Caenorhabditis elegans larp-1 (La-related protein 1) [D5MCN2]

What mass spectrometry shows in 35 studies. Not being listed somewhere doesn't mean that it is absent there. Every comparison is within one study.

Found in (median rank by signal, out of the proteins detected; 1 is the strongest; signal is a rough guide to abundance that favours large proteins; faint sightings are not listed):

  gonad [rank 190 of 2500 (1 study)]
  whole animal [rank 400 of 4700 (4 studies, 360 to 480)]
  larva [rank 400 of 3300 (1 study)]
  young adult [rank 380 of 3000 (4 studies, 180 to 590)]
  whole organism [rank 660 of 4100 (6 studies, 310 to 950)]
  whole body [rank 730 of 5100 (9 studies, middle half 630 to 980)]
  intestine [rank 490 of 2100 (1 study)]
  L4 larva [rank 690 of 3800 (2 studies, 550 to 820)]
  embryo [rank 520 of 1900 (1 study)]
  germline [rank 380 of 720 (1 study)]
  adult worm [rank 640 of 2100 (1 study)]
  dauer larva [rank 880 of 3100 (1 study)]
  gravid adult [rank 1200 of 3400 (1 study)]
  whole worm [rank 790 of 1400 (1 study)]

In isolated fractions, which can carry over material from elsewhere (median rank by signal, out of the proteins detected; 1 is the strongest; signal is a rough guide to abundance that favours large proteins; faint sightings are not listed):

  whole animal, polysomes [rank 260 of 2900 (1 study)]
  L4 larva, mitochondria [rank 460 of 5900 (1 study)]
  whole-animal lysate, soluble fraction [rank 920 of 4000 (1 study)]

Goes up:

  whole daf-2(e1370) mutant Caenorhabditis elegans larvae; L3 larvae (exiting dauer) vs dauer larvae: 3.4x (n=3)
  insoluble fraction of lysate from non-synchronized hsp-17 deletion Caenorhabditis elegans heated at 37 °C; added Hsp16.2 vs no added chaperone: 13x (n=4)
  insoluble fraction of lysate from non-synchronized hsp-17 deletion Caenorhabditis elegans heated at 37 °C; added Sip1 vs no added chaperone: 2.9x (n=4)

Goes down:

  single whole adult Caenorhabditis elegans worms; adult day 5 vs adult day 1: 1.9x (n=11)
  insoluble protein aggregates from Caenorhabditis elegans; day 6 vs day 0, wild type: 2x (n=3)
  whole adult Caenorhabditis elegans worms fed E. coli HT115; adult day 12 vs adult day 2, both control RNAi: 1.7x (n=5)

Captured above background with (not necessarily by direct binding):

  streptavidin bead pull-downs from gravid adult Caenorhabditis elegans lysate; unmodified C RNA bait vs beads only: 5.9x (n=3)
  streptavidin pull-downs from L4-stage Caenorhabditis elegans worms grown on OP50 with biotin at 25 C; MSTR-1::TurboID pull-down vs wild-type N2 (no TurboID): 6.3x (n=3)

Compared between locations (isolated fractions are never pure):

  Caenorhabditis elegans; gonad vs intestine, single-worm tissue: 2.6x higher (n=6)
  Caenorhabditis elegans; gonad vs intestine: 2.6x higher (n=3)